Drosophila melanogaster Prosalpha7 (Proteasome subunit alpha type-3) [Q9V5C6]

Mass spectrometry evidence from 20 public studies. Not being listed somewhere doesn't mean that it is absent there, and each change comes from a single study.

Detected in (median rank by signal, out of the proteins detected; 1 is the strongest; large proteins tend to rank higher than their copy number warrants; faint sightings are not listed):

  preblastoderm embryo extract [rank 140 of 2500 (1 study)]
  prepupa [rank 290 of 6900 (1 study)]
  embryo [rank 160 of 1600 (1 study)]
  S2 cells [rank 170 of 1400 (1 study)]
  S2 cells (Drosophila melanogaster with Cricket paralysis virus) [rank 190 of 1400 (1 study)]
  S2R+ cells [rank 400 of 4200 (1 study)]
  larva [rank 450 of 5100 (2 studies, 320 to 570)]
  testis [rank 500 of 5700 (1 study)]
  whole body [rank 460 of 3100 (3 studies, 410 to 520)]
  head [rank 650 of 4600 (4 studies, 230 to 980)]
  midgut [rank 430 of 1900 (2 studies, 420 to 440)]
  trachea [rank 350 of 700 (1 study)]
  female reproductive tract [rank 580 of 1700 (1 study)]
  male accessory gland [rank 780 of 1500 (1 study)]
  flight muscle [rank 980 of 2200 (1 study)]

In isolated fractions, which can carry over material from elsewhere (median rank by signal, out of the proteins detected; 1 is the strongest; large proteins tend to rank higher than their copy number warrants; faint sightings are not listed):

  L2-4 cells, chromatin [rank 24 of 3400 (1 study)]
  L2-4 cells, final pellet [rank 38 of 3300 (1 study)]
  L2-4 cells, cytoplasm [rank 170 of 3300 (1 study)]
  L2-4 cells, membranes [rank 330 of 3900 (1 study)]
  L2-4 cells, soluble nuclear extract [rank 370 of 3800 (1 study)]
  brain, mitochondria [rank 330 of 2000 (1 study)]

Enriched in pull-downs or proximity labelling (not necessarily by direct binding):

  NeutrAvidin pull-downs of biotinylated proteins from fat body of Drosophila melanogaster larvae 6 h after wing imaginal disc ablation | cytosolic V5-TurboID vs lacZ without TurboID | 9.3-fold (n=3)
  NeutrAvidin pull-downs of biotinylated proteins from fat body of non-ablated Drosophila melanogaster larvae, sampled at the 0 h time point | cytosolic V5-TurboID vs lacZ without TurboID | 11-fold (n=3)